**ESD S-formylglutathione hydrolase in Felis catus**

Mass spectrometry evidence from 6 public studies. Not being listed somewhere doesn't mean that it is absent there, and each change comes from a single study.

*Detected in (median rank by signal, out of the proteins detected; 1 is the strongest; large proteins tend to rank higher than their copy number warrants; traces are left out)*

- renal medulla	#370 of 2400 (1 study)
- oocytes	#480 of 3200 (1 study)
- renal cortex	#460 of 2600 (1 study)
- skeletal muscle	#410 of 2100 (1 study)
- brain	#440 of 1300 (1 study)
- connective tissue	#560 of 1800 (1 study)
- heart	#350 of 530 (1 study)
- blood serum	#940 of 1600 (1 study)